# ppk29 Serine/threonine-protein kinase ppk29 in Schizosaccharomyces pombe

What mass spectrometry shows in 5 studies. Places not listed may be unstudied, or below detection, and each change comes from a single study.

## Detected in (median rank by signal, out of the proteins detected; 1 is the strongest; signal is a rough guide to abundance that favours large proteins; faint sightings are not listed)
- cultured cells [#1300 of 2400 (3 studies, 920 to 1700)]

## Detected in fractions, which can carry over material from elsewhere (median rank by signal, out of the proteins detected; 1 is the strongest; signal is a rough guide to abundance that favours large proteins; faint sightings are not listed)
- cultured cells, culture medium [#580 of 2800 (1 study)]

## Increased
- phosphate-free medium for 12 h vs before starvation — Schizosaccharomyces pombe whole-cell lysates — 1.3-fold
- phosphate-free medium for 24 h vs before starvation — Schizosaccharomyces pombe whole-cell lysates — 1.5-fold